Bos taurus ARRB1 (Beta-arrestin-1) [P17870]

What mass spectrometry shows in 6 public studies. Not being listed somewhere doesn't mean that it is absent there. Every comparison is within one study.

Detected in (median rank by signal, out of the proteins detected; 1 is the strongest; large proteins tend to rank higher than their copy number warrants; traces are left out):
- vitreous humor | rank 570 of 1200 (1 study)
- submandibular gland | rank 1200 of 3100 (1 study)
- cerebral cortex | rank 740 of 1200 (1 study)
- arcuate nucleus | rank 1400 of 4300 (1 study)
- milk somatic cells | rank 920 of 1500 (1 study)
- kidney | rank 2700 of 5200 (1 study)

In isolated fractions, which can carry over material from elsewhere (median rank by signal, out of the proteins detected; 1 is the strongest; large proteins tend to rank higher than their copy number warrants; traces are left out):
- vitreous humor, extracellular vesicles | rank 140 of 970 (1 study)